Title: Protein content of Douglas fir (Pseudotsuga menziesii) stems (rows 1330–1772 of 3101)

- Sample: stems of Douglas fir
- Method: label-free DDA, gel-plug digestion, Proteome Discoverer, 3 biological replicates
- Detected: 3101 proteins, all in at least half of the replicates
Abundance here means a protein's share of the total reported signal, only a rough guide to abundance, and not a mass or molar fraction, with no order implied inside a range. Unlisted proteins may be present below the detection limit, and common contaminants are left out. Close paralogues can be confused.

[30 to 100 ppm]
- AMYS_HUMAN
- PSME_00000090-RA, 40S ribosomal protein S4-3
- PSME_00000169-RA, villin-3
- PSME_00000181-RA, 26S proteasome AAA-ATPase subunit family protein
- PSME_00000265-RA, xylose isomerase
- PSME_00000267-RA, xylose isomerase
- PSME_00000376-RA, probable histone H2B.1-like
- PSME_00000497-RA, peptidyl-prolyl cis-trans isomerase CYP38, chloroplastic
- PSME_00000622-RA, Mitochondrial glycoprotein family protein, putative isoform 1
- PSME_00000652-RA, alpha/beta fold hydrolase
- PSME_00000729-RA, RNA polymerase II transcriptional coactivator KELP
- PSME_00000781-RA, DNA gyrase subunit A
- PSME_00000791-RA, putative oxidoreductase C1F5.03c
- PSME_00000805-RA, acid phosphatase 1-like
- PSME_00000864-RA, glutathione S-transferase L3-like isoform X1
- PSME_00000974-RA, signal recognition particle receptor subunit beta-like
- PSME_00001044-RA, topless-related protein 1 isoform X1
- PSME_00001071-RA, alcohol dehydrogenase 1
- PSME_00001080-RA, probable beta-D-xylosidase 5
- PSME_00001141-RA, cystatin-1 isoform X1
- PSME_00001416-RA, sulfite oxidase-like isoform X2
- PSME_00001425-RA, short-chain dehydrogenase/reductase family protein
- PSME_00001426-RA, short-chain type dehydrogenase/reductase-like
- PSME_00001542-RA, ADP-glucose phosphorylase
- PSME_00001595-RA, acidic leucine-rich nuclear phosphoprotein 32-related protein
- PSME_00001605-RA, 40S ribosomal protein S8-like
- PSME_00001820-RA, probable transaldolase
- PSME_00001906-RA, 2-oxoacid-dependent dioxygenase
- PSME_00001948-RA, 26S protease regulatory subunit 7
- PSME_00002107-RA, DNA replication licensing factor MCM3
- PSME_00002109-RA, ribose-phosphate pyrophosphokinase 4 isoform X1
- PSME_00002140-RA, actin
- PSME_00002158-RA, DNA replication licensing factor MCM4
- PSME_00002205-RA, asparagine--tRNA ligase, cytoplasmic 1-like
- PSME_00002213-RA, NEDD8-conjugating enzyme Ubc12-like isoform X1
- PSME_00002410-RA, 4-hydroxy-3-methylbut-2-enyl diphosphate reductase, chloroplastic-like
- PSME_00002423-RA, ribosome-recycling factor, chloroplastic isoform X1
- PSME_00002442-RA, dolichyl-diphosphooligosaccharide--protein glycosyltransferase 48 kDa subunit
- PSME_00002450-RA, heterogeneous nuclear ribonucleoprotein 1
- PSME_00002451-RA, RNA polymerase II degradation factor 1-like isoform X3
- PSME_00002468-RA, ubiquitin domain-containing protein DSK2a-like
- PSME_00002525-RA, aldehyde dehydrogenase family 2 member B7, mitochondrial-like
- PSME_00002566-RA, dihydrolipoyllysine-residue acetyltransferase component 4 of pyruvate dehydrogenase complex, chloroplastic
- PSME_00002622-RA, dnaJ homolog subfamily B member 4-like
- PSME_00002674-RA, short-chain dehydrogenase reductase 2a-like
- PSME_00002720-RA, 40S ribosomal protein S14
- PSME_00002757-RA, heparanase-like protein 3
- PSME_00002763-RA, ras-related protein Rab7-like
- PSME_00002768-RA, 5-methyltetrahydropteroyltriglutamate--homocysteine methyltransferase 1
- PSME_00002857-RA, putative receptor-like protein kinase At4g00960
- PSME_00003145-RA, 60S ribosomal protein L4
- PSME_00003544-RA, lipase-like PAD4
- PSME_00003705-RA, flowering time control protein FCA isoform X2
- PSME_00003734-RA, aldo-keto reductase family 4 member C9
- PSME_00003831-RA, formin-1 isoform X1
- PSME_00003878-RA, sucrose synthase 3-like
- PSME_00003908-RA, 1,2-dihydroxy-3-keto-5-methylthiopentene dioxygenase 2
- PSME_00004073-RA, Trypsin family protein
- PSME_00004074-RA, omega-hydroxypalmitate O-feruloyl transferase
- PSME_00004179-RA, coiled-coil domain-containing protein 18-like
- PSME_00004358-RA, serine hydroxymethyltransferase 4 isoform X1
- PSME_00004401-RA, FRIGIDA-like protein 3
- PSME_00004716-RA, valine--tRNA ligase
- PSME_00004919-RA, chaperone protein ClpB3, mitochondrial
- PSME_00004957-RA, protein disulfide isomerase-like 1-5
- PSME_00005053-RA, 17.1 kDa class II heat shock protein
- PSME_00005054-RA, 17.1 kDa class II heat shock protein
- PSME_00005056-RA, CO(2)-response secreted protease
- PSME_00005145-RA, ultraviolet-B receptor UVR8
- PSME_00005166-RA, laccase-12
- PSME_00005258-RA, enolase
- PSME_00005334-RA, actin
- PSME_00005399-RA, glutamine--tRNA ligase
- PSME_00005413-RA, NPL4-like protein 1
- PSME_00005541-RA, 14-3-3-like protein D
- PSME_00005638-RA, aspartic proteinase nepenthesin-1-like
- PSME_00005757-RA, 3-ketoacyl-CoA reductase 1 isoform 1
- PSME_00005921-RA, isoleucyl-tRNA synthetase family protein
- PSME_00006010-RA, vestitone reductase isoform X5
- PSME_00006022-RA, uncharacterized methyltransferase At2g41040, chloroplastic
- PSME_00006062-RA, 116 kDa U5 small nuclear ribonucleoprotein component
- PSME_00006131-RA, V(D)J recombination-activating protein 2 isoform 3
- PSME_00006155-RA, probable Xaa-Pro aminopeptidase P
- PSME_00006251-RA, 26S proteasome regulatory subunit RPN13
- PSME_00006402-RA, putative G3BP-like protein isoform X1
- PSME_00006428-RA, universal stress protein A-like protein isoform X2
- PSME_00006600-RA, protein transport protein SEC16B homolog
- PSME_00006609-RA, heterogeneous nuclear ribonucleoprotein 1
- PSME_00006623-RA, cell division control protein 48 homolog D
- PSME_00006659-RA, heat shock 70 kDa protein 14-like
- PSME_00006668-RA, nuclear pore complex protein NUP155
- PSME_00006759-RA, short-chain dehydrogenase reductase 2a
- PSME_00006762-RA, short-chain dehydrogenase reductase 2a-like
- PSME_00006796-RA, U2 small nuclear ribonucleoprotein B''
- PSME_00006859-RA, ubiquitin carboxyl-terminal hydrolase 13 isoform X1
- PSME_00006943-RA, caffeoyl-CoA O-methyltransferase 1
- PSME_00006946-RA, caffeoyl-CoA O-methyltransferase
- PSME_00007049-RA, ADP,ATP carrier protein 1, mitochondrial-like
- PSME_00007060-RA
- PSME_00007157-RA, bark storage protein A-like isoform X1
- PSME_00007173-RA, serine/threonine-protein phosphatase PP2A catalytic subunit
- PSME_00007175-RA, 14-3-3-like protein GF14 iota
- PSME_00007301-RA, 60S ribosomal protein L35a-3-like
- PSME_00007365-RA, Coatomer subunit delta
- PSME_00007659-RA, ER membrane protein complex subunit 7 homolog isoform X2
- PSME_00007699-RA, peroxidase 16-like
- PSME_00007787-RA, malonyl-CoA-acyl carrier protein transacylase, mitochondrial
- PSME_00007812-RA, eukaryotic translation initiation factor 3 subunit C
- PSME_00007847-RA, AP-2 complex subunit alpha-1
- PSME_00007922-RA, pectinesterase-like
- PSME_00008062-RA, actin-depolymerizing factor 7-like
- PSME_00008063-RA, coatomer subunit beta-1
- PSME_00008213-RA, histone H2A.1
- PSME_00008299-RA, aldehyde dehydrogenase family 2 member C4
- PSME_00008439-RA, protein SLOW GREEN 1, chloroplastic
- PSME_00008449-RA, ubiquitin-conjugating enzyme E2 variant 1D-like
- PSME_00008667-RA, peroxidase 72
- PSME_00008674-RA, 50S ribosomal protein L27, chloroplastic
- PSME_00008739-RA, not_annotated
- PSME_00008982-RA, phosphoribosylglycinamide formyltransferase, chloroplastic
- PSME_00009173-RA, protein TIC110, chloroplastic-like
- PSME_00009192-RA, Coatomer subunit beta-1
- PSME_00009195-RA, farnesylcysteine lyase
- PSME_00009333-RA, UBP1-associated protein 2B-like
- PSME_00009529-RA, general transcriptional corepressor ssn6 isoform X1
- PSME_00009567-RA, dynamin-related protein 3A
- PSME_00009697-RA, RNA-binding protein 8A
- PSME_00010082-RA, tropinone reductase homolog At1g07440-like isoform X2
- PSME_00010418-RA, Carbonic anhydrase 2, CA2 isoform 1
- PSME_00010533-RA, 60S ribosomal protein L18-2-like
- PSME_00010733-RA, trans-cinnamate 4-monooxygenase
- PSME_00010906-RA, acetolactate synthase small subunit 1, chloroplastic-like
- PSME_00011062-RA, NEDD8-activating enzyme E1 catalytic subunit
- PSME_00011165-RA, not_annotated
- PSME_00011197-RA, ras GTPase-activating protein-binding protein 1-like
- PSME_00011245-RA, CBS domain-containing protein CBSCBSPB5 isoform X1
- PSME_00011419-RA, 14-3-3-like protein GF14 iota
- PSME_00011437-RA, small heat shock protein, chloroplastic
- PSME_00011537-RA, thylakoid lumenal 17.4 kDa protein, chloroplastic
- PSME_00011666-RA, Senescence/dehydration-associated protein-related isoform 3
- PSME_00011670-RA, putative clathrin assembly protein At5g35200
- PSME_00011903-RA, heat shock protein
- PSME_00011989-RA, histone deacetylase HDT2-like
- PSME_00012047-RA, dicarboxylate transporter 1, chloroplastic-like
- PSME_00012288-RA, serine carboxypeptidase-like 42
- PSME_00012354-RA
- PSME_00012696-RA, heterogeneous nuclear ribonucleoprotein Q-like
- PSME_00013004-RA
- PSME_00013038-RA, 66 kDa stress protein isoform X1
- PSME_00013096-RA, 2-oxoglutarate dehydrogenase, mitochondrial-like
- PSME_00013307-RA, translation initiation factor IF-2, chloroplastic-like
- PSME_00013697-RA, oxysterol-binding protein-related protein 3A
- PSME_00013828-RA, beta-adaptin-like protein C
- PSME_00014058-RA, probable beta-D-xylosidase 6
- PSME_00014314-RA, probable protein phosphatase 2C 52
- PSME_00014376-RA, UDP-glycosyltransferase 86A2
- PSME_00014451-RA, protein argonaute 2-like
- PSME_00014615-RA, zinc finger protein, putative
- PSME_00014795-RA, ubiquitin-conjugating enzyme E2 variant 1D
- PSME_00014860-RA, gamma-glutamyltranspeptidase 3 isoform X2
- PSME_00014881-RA, plasma membrane-associated cation-binding protein 1
- PSME_00015001-RA, villin-3
- PSME_00015374-RA, DNA mismatch repair protein MSH7 isoform X1
- PSME_00015628-RA, 60S ribosomal protein L27-3
- PSME_00015718-RA, 3-isopropylmalate dehydrogenase 2, chloroplastic
- PSME_00015789-RA, 4-diphosphocytidyl-2-C-methyl-D-erythritol kinase, chloroplastic/chromoplastic-like
- PSME_00015869-RA, thioredoxin-like protein
- PSME_00015876-RA, peptidyl-prolyl cis-trans isomerase CYP22
- PSME_00015981-RA, ABC transporter F family member 1-like
- PSME_00016131-RA, probable rhamnose biosynthetic enzyme 1
- PSME_00016649-RA, LOW QUALITY PROTEIN: CO(2)-response secreted protease
- PSME_00016739-RA, bifunctional protein FolD 2
- PSME_00016777-RA, 16.9 kDa class I heat shock protein 1-like
- PSME_00016954-RA, LOW QUALITY PROTEIN: probable calcium-binding protein CML49
- PSME_00016967-RA, NADH dehydrogenase
- PSME_00017034-RA, 40S ribosomal protein S12-like
- PSME_00017072-RA, proteasome subunit alpha type, putative
- PSME_00017177-RA, dynamin-related protein 3A
- PSME_00017219-RA, uncharacterized GPI-anchored protein At1g61900-like
- PSME_00017258-RA, uncharacterized hydrolase YNR064C-like
- PSME_00017374-RA, glucan endo-1,3-beta-glucosidase-like
- PSME_00017414-RA, peroxidase 41-like
- PSME_00017503-RA, eukaryotic translation initiation factor 4E-1-like
- PSME_00017523-RA, xyloglucan endotransglucosylase/hydrolase protein 9-like
- PSME_00017606-RA, probable protein phosphatase 2C 59
- PSME_00017716-RA, serine hydroxymethyltransferase 4-like
- PSME_00017758-RA, Plastid developmental protein DAG
- PSME_00017784-RA, eukaryotic translation initiation factor 3 subunit B
- PSME_00017871-RA, subtilisin-like protease
- PSME_00017996-RA, CUGBP Elav-like family member 5
- PSME_00018060-RA, programmed cell death protein 4-like
- PSME_00018126-RA, la-related protein 6B isoform X2
- PSME_00018305-RA, probable nucleoredoxin 1
- PSME_00018543-RA, 2-isopropylmalate synthase 2, chloroplastic-like
- PSME_00018733-RA, carotenoid 9,10(9',10')-cleavage dioxygenase
- PSME_00019009-RA, LETM1 and EF-hand domain-containing protein 1, mitochondrial
- PSME_00019161-RA, aspartic proteinase Asp1
- PSME_00019172-RA, COBW domain-containing protein 1-like
- PSME_00019295-RA, probable inactive receptor kinase At2g26730
- PSME_00019307-RA, serine hydroxymethyltransferase 4
- PSME_00019615-RA, DNA polymerase alpha subunit B
- PSME_00019628-RA, 26S proteasome non-ATPase regulatory subunit 5
- PSME_00019786-RA, elongation factor 1-gamma
- PSME_00019890-RA, alcohol dehydrogenase, putative
- PSME_00020105-RA, dynamin-related protein 5A
- PSME_00020212-RA, guanylate-binding protein 5
- PSME_00020768-RA, calcium-binding and coiled-coil domain-containing protein 1 isoform X2
- PSME_00020871-RA, dnaJ homolog subfamily C member 2
- PSME_00020927-RA, glycine-rich RNA-binding protein RZ1A-like
- PSME_00020934-RA, hydroxyacylglutathione hydrolase cytoplasmic
- PSME_00020958-RA, actin-7-like
- PSME_00021033-RA, ubiquitin receptor RAD23d
- PSME_00021218-RA, glucan endo-1,3-beta-glucosidase 12
- PSME_00021289-RA, phosphoenolpyruvate carboxylase 4
- PSME_00021291-RA, phosphoenolpyruvate carboxylase 4-like
- PSME_00021528-RA, cytochrome b5
- PSME_00021791-RA, ubiquitin fusion degradation protein 1 homolog
- PSME_00021906-RA, D-2-hydroxyglutarate dehydrogenase, mitochondrial isoform X2
- PSME_00022237-RA, zinc finger CCHC domain-containing protein 8
- PSME_00022433-RA, ubiquitin carboxyl-terminal hydrolase 14
- PSME_00022438-RA, glycerophosphodiester phosphodiesterase GDPD6-like
- PSME_00022590-RA, probable glutathione S-transferase parC
- PSME_00022639-RA, Tubulin beta-1 chain
- PSME_00022726-RA, bifunctional aspartate aminotransferase and glutamate/aspartate-prephenate aminotransferase-like
- PSME_00022836-RA, neutral ceramidase-like isoform X3
- PSME_00022884-RA, Binding isoform 1
- PSME_00023028-RA, ABC transporter B family member 15-like
- PSME_00023315-RA, copper chaperone for superoxide dismutase, chloroplastic
- PSME_00023444-RA, peptidase family protein
- PSME_00023453-RA, probable protein phosphatase 2C 55
- PSME_00023993-RA, Ras-related protein RABE1c
- PSME_00023998-RA, zinc ion-binding protein, putative
- PSME_00024264-RA, 1,4-alpha-glucan-branching enzyme 1, chloroplastic/amyloplastic-like isoform X1
- PSME_00024393-RA, proline-rich receptor-like protein kinase PERK15
- PSME_00024602-RA, patellin-3
- PSME_00024969-RA, FRIGIDA-like protein 3
- PSME_00025221-RA, vesicle-associated protein 1-2
- PSME_00025367-RA, succinate dehydrogenase subunit 5, mitochondrial
- PSME_00025477-RA, L-galactono-1,4-lactone dehydrogenase, mitochondrial
- PSME_00025493-RA, TBC1 domain family member 13-like
- PSME_00025506-RA, 60S ribosomal protein L8, putative
- PSME_00025641-RA, vacuolar protein sorting-associated protein 32 homolog 2-like
- PSME_00025818-RA, CTP synthase-like isoform X1
- PSME_00025844-RA, DNA repair protein reca, putative
- PSME_00026001-RA
- PSME_00026005-RA, ATP-dependent 6-phosphofructokinase 3-like
- PSME_00026049-RA, not_annotated
- PSME_00026180-RA, golgin subfamily A member 4 isoform X3
- PSME_00026233-RA, 1,4-dihydroxy-2-naphthoyl-CoA thioesterase 1-like
- PSME_00026375-RA, protein disulfide oxidoreductase, putative
- PSME_00026488-RA, Alpha-amylase isozyme 2A
- PSME_00026541-RA, reticulon-like protein B2
- PSME_00026591-RA, not_annotated
- PSME_00026624-RA, Stearoy-ACP desaturase
- PSME_00026747-RA, Sucrose phosphate synthase 3F isoform 5
- PSME_00026766-RA, RNA demethylase ALKBH5-like
- PSME_00026848-RA, zinc finger CCCH domain-containing protein 55 isoform X2
- PSME_00026925-RA, ubiquitin-conjugating enzyme E2 36-like
- PSME_00026992-RA, TPR repeat protein
- PSME_00028016-RA, 2-alkenal reductase (NADP(+)-dependent)-like
- PSME_00028046-RA, NADH dehydrogenase
- PSME_00028527-RA, lysosomal Pro-X carboxypeptidase isoform X1
- PSME_00028690-RA, probable serine/threonine-protein kinase At4g35230
- PSME_00028783-RA, U4/U6 small nuclear ribonucleoprotein Prp31
- PSME_00029258-RA, grpE protein homolog, mitochondrial-like isoform X2
- PSME_00029388-RA, probable aldo-keto reductase 4
- PSME_00029621-RA, Actin 7 isoform 1
- PSME_00029681-RA, nifU-like N-terminal domain-containing protein
- PSME_00029905-RA, bifunctional aspartate aminotransferase and glutamate/aspartate-prephenate aminotransferase
- PSME_00030126-RA, universal stress protein A-like protein isoform X1
- PSME_00030167-RA, momilactone A synthase-like
- PSME_00030232-RA, probable aquaporin PIP2-8
- PSME_00030854-RA, (-)-camphene/tricyclene synthase, chloroplastic-like isoform X2
- PSME_00030911-RA, Nuclear transport factor 2 (NTF2) family protein
- PSME_00030975-RA, NEDD8-activating enzyme E1 regulatory subunit-like
- PSME_00030979-RA, RNA-binding protein CP29B, chloroplastic
- PSME_00031061-RA, outer envelope pore protein 37, chloroplastic
- PSME_00031098-RA, cell division cycle protein 48 homolog
- PSME_00031210-RA, protein EARLY RESPONSIVE TO DEHYDRATION 15-like
- PSME_00031220-RA, Phosphosulfolactate synthase
- PSME_00031252-RA, hypersensitive-induced response protein 1
- PSME_00031388-RA, probable prolyl 4-hydroxylase 3
- PSME_00031495-RA, isoflavone reductase-like protein
- PSME_00031543-RA, 40S ribosomal protein S2-2-like
- PSME_00031611-RA, ribulose bisphosphate carboxylase/oxygenase activase, chloroplastic isoform X1
- PSME_00031819-RA, glutathione S-transferase omega-like 2
- PSME_00032049-RA, NADH dehydrogenase
- PSME_00032139-RA, monocopper oxidase-like protein SKU5
- PSME_00032225-RA, 12-oxophytodienoate reductase 2-like isoform X2
- PSME_00032253-RA, soluble inorganic pyrophosphatase 1 isoform X1
- PSME_00032483-RA, phosphoglycolate phosphatase 1B, chloroplastic-like
- PSME_00032578-RA, cinnamoyl-CoA reductase 1-like
- PSME_00032897-RA, aldose 1-epimerase-like
- PSME_00032965-RA, protease Do-like 7 isoform X2
- PSME_00032984-RA, serine carboxypeptidase-like 27
- PSME_00033191-RA, acetyl-coenzyme A carboxylase carboxyl transferase subunit alpha, chloroplastic
- PSME_00033311-RA, eukaryotic translation initiation factor 3 subunit K
- PSME_00033802-RA, clavaminate synthase-like protein At3g21360
- PSME_00033842-RA, eukaryotic translation initiation factor 3 subunit J-like
- PSME_00033844-RA, uridine kinase-like protein 1, chloroplastic
- PSME_00034191-RA, peroxidase 4-like
- PSME_00034246-RA, phosphoglucan phosphatase LSF1, chloroplastic
- PSME_00034275-RA, dnaJ protein P58IPK homolog
- PSME_00034436-RA, inositol-3-phosphate synthase isoform X1
- PSME_00034609-RA, Uncharacterized protein TCM_038232
- PSME_00034707-RA, isovaleryl-CoA dehydrogenase, mitochondrial
- PSME_00034714-RA, DEAD-box ATP-dependent RNA helicase 2
- PSME_00034752-RA, protein phosphatase methylesterase 1 isoform X2
- PSME_00034966-RA, pheophorbide a oxygenase, chloroplastic-like
- PSME_00035160-RA, 4-coumarate--CoA ligase-like 7
- PSME_00035325-RA, subtilisin-like protease
- PSME_00035440-RA, ubiquitin-like modifier-activating enzyme 5 isoform X1
- PSME_00035525-RA, EH domain-containing protein 1-like isoform X2
- PSME_00035580-RA, NHP2-like protein 1
- PSME_00035705-RA, arginine biosynthesis bifunctional protein ArgJ, chloroplastic
- PSME_00036010-RA, heme-binding-like protein At3g10130, chloroplastic
- PSME_00036015-RA, tyrosine--tRNA ligase, cytoplasmic isoform X2
- PSME_00036090-RA, importin subunit beta-1
- PSME_00036156-RA, allene oxide synthase
- PSME_00036653-RA, ureidoglycolate hydrolase
- PSME_00036722-RA, probable linoleate 9S-lipoxygenase 5
- PSME_00036723-RA, peroxidase 57-like
- PSME_00036992-RA, not_annotated
- PSME_00037059-RA, coproporphyrinogen-III oxidase 1, chloroplastic
- PSME_00037078-RA, D-amino-acid transaminase, chloroplastic
- PSME_00037181-RA, programmed cell death protein 4
- PSME_00037374-RA, glucan endo-1,3-beta-glucosidase-like
- PSME_00037375-RA, glucan endo-1,3-beta-glucosidase-like
- PSME_00037609-RA, lipoamide acyltransferase component of branched-chain alpha-keto acid dehydrogenase complex, mitochondrial
- PSME_00037876-RA, cell wall integrity protein scw1
- PSME_00037911-RA, Xylem bark cysteine peptidase 3 isoform 1
- PSME_00038561-RA, phosphoglycerate kinase
- PSME_00038635-RA, TOM1-like protein 2
- PSME_00038713-RA, LOW QUALITY PROTEIN: serine/threonine-protein kinase ATR-like
- PSME_00038780-RA, ATP-dependent zinc metalloprotease FTSH 10, mitochondrial-like
- PSME_00038848-RA, granule-bound starch synthase 2, chloroplastic/amyloplastic
- PSME_00038945-RA, UPF0603 protein At1g54780, chloroplastic
- PSME_00038947-RA, chalcone--flavonone isomerase isoform X1
- PSME_00038973-RA, arogenate dehydratase/prephenate dehydratase 6, chloroplastic-like
- PSME_00039135-RA, alpha-soluble NSF attachment protein-like
- PSME_00039171-RA, haloacid dehalogenase-like hydrolase domain-containing protein 3
- PSME_00039185-RA, calcium-dependent protein kinase 3
- PSME_00039505-RA, xylulose kinase-like isoform X3
- PSME_00039516-RA, primary amine oxidase
- PSME_00039551-RA, putative clathrin assembly protein At2g25430
- PSME_00039672-RA, stress-related protein-like
- PSME_00039771-RA, eukaryotic translation initiation factor 2 subunit alpha-like
- PSME_00040027-RA, patatin-like protein 2
- PSME_00040080-RA, protein ELC-like
- PSME_00040287-RA, 26S proteasome non-ATPase regulatory subunit 1 homolog A-like
- PSME_00040503-RA, mitochondrial import inner membrane translocase subunit tim54 isoform X2
- PSME_00040603-RA, short-chain dehydrogenase reductase 2a-like
- PSME_00040697-RA, LOW QUALITY PROTEIN: probable phosphomutase PMU1
- PSME_00040714-RA
- PSME_00040732-RA, probable phospholipid hydroperoxide glutathione peroxidase
- PSME_00040920-RA, histone H4-like
- PSME_00040980-RA, 5-oxoprolinase
- PSME_00041868-RA, LIM domain-containing protein WLIM2b isoform X1
- PSME_00042095-RA, short-chain dehydrogenase reductase 2a
- PSME_00042189-RA, ras-related protein RABH1e-like
- PSME_00042204-RA, ubiquitin-conjugating enzyme E2 4
- PSME_00042207-RA, uncharacterized acetyltransferase At3g50280
- PSME_00042423-RA, 60S ribosomal protein L10
- PSME_00042573-RA, ras-related protein RABC1
- PSME_00042722-RA, UPF0678 fatty acid-binding protein-like protein At1g79260
- PSME_00042848-RA, putative 3,4-dihydroxy-2-butanone kinase
- PSME_00042998-RA, ankyrin repeat and SAM domain-containing protein 6 isoform X1
- PSME_00043607-RA, beta-amylase 1, chloroplastic-like
- PSME_00043687-RA, eukaryotic initiation factor 4A-8
- PSME_00043924-RA, NAP1-related protein 2-like isoform X2
- PSME_00043956-RA, Nucleic acid-binding, OB-fold-like protein
- PSME_00043968-RA, pectinesterase
- PSME_00044122-RA, serine-threonine kinase receptor-associated protein-like
- PSME_00044462-RA, CO(2)-response secreted protease
- PSME_00044523-RA, protein COBRA-like isoform X1
- PSME_00044581-RA, grpE protein homolog, mitochondrial-like isoform X2
- PSME_00044818-RA, Uncharacterized protein isoform 2
- PSME_00044911-RA, cytochrome P450 76A1
- PSME_00045008-RA, 2-methylene-furan-3-one reductase-like
- PSME_00045070-RA, GDSL esterase/lipase At4g01130
- PSME_00045437-RA, tubulin alpha-3 chain
- PSME_00045631-RA, NAD(P)-binding Rossmann-fold superfamily protein
- PSME_00045666-RA, primary amine oxidase-like
- PSME_00045857-RA, ornithine carbamoyltransferase, chloroplastic
- PSME_00045933-RA, urease accessory protein G isoform X1
- PSME_00045996-RA, Ketose-bisphosphate aldolase class-II family protein isoform 1
- PSME_00046118-RA, LOW QUALITY PROTEIN: poly(rC)-binding protein 4
- PSME_00046482-RA, phosphoenolpyruvate carboxylase 4 isoform X2
- PSME_00046562-RA, 5-oxoprolinase
- PSME_00047031-RA, ras-related protein Rab11A
- PSME_00047035-RA, CAAX prenyl protease 1 homolog
- PSME_00047111-RA, transcription factor Pur-alpha 1-like isoform X1
- PSME_00047213-RA, cell division cycle protein 48 homolog
- PSME_00047486-RA, methylcrotonoyl-CoA carboxylase beta chain, mitochondrial
- PSME_00047503-RA, 2-methylene-furan-3-one reductase-like
- PSME_00047572-RA, caleosin isoform X1
- PSME_00047699-RA, probable sarcosine oxidase
- PSME_00047761-RA, Momilactone A synthase
- PSME_00047839-RA, uninformative
- PSME_00047891-RA, isopentenyl diphosphate isomerase
- PSME_00048085-RA, acetylglutamate kinase, chloroplastic isoform X3
- PSME_00048112-RA, thylakoid lumenal 15 kDa protein 1, chloroplastic
- PSME_00048225-RA, non-specific lipid-transfer protein-like
- PSME_00048425-RA, peptidyl-prolyl cis-trans isomerase CYP28, chloroplastic isoform X1
- PSME_00048762-RA, beta-amylase 1, chloroplastic
- PSME_00048787-RA, peroxidase 40
- PSME_00048815-RA, DNA-directed RNA polymerases II, IV and V subunit 3
- PSME_00049036-RA, probable methyltransferase PMT3
- PSME_00049267-RA, allene oxide synthase, chloroplastic-like
- PSME_00049304-RA, probable leucine-rich repeat receptor-like protein kinase At1g35710
- PSME_00050055-RA, probable NAD(P)H dehydrogenase (quinone) FQR1-like 1
- PSME_00050139-RA, protein HOTHEAD-like
- PSME_00050333-RA, translocase of chloroplast 34, chloroplastic
- PSME_00050456-RA, single-stranded DNA-binding protein, mitochondrial
- PSME_00050767-RA
- PSME_00050777-RA, profilin-2
- PSME_00050816-RA, phenazine biosynthesis-like domain-containing protein 2
- PSME_00051006-RA, 24-methylene lophenol C-24 methyltransferase
- PSME_00051096-RA
- PSME_00051129-RA, ubiquitin carboxyl-terminal hydrolase isozyme L5-like
- PSME_00051235-RA, 2-methyl-6-phytyl-1,4-hydroquinone methyltransferase, chloroplastic-like
- PSME_00051263-RA, homogentisate 1,2-dioxygenase
- PSME_00051470-RA, hydroxyphenylpyruvate reductase-like, partial
- PSME_00051718-RA, oxidoreductase family protein
- PSME_00052084-RA, photosystem II 22 kDa protein, chloroplastic-like
- PSME_00052218-RA, probable polygalacturonase non-catalytic subunit JP650
- PSME_00052572-RA, zerumbone synthase
- PSME_00052788-RA, 2-methylene-furan-3-one reductase-like
- PSME_00052854-RA, elongation factor Tu, chloroplastic-like
- PSME_00052990-RA, mitochondrial import receptor subunit TOM20-like
- PSME_00053212-RA, caldesmon-like isoform X2
- PSME_00053840-RA, 60S ribosomal protein L31
- PSME_00053853-RA, ABA-inducible protein PHV A1-like
- PSME_00054060-RA, uninformative
- PSME_00054700-RA, UDP-glycosyltransferase 85A2-like
- PSME_00054702-RA, benzyl alcohol O-benzoyltransferase-like
- PSME_00055424-RA, fruit protein pKIWI501-like
- PSME_00055775-RA, cytochrome P450 703A2
- PSME_00056352-RA, probable prefoldin subunit 2
- PSME_00056369-RA, 50S ribosomal protein L6, chloroplastic-like
- PSME_00056562-RA, UDP-glycosyltransferase 73D1-like
- PSME_00056854-RA, glycylpeptide N-tetradecanoyltransferase 1
- PSME_00056928-RA, disease resistance response protein 206-like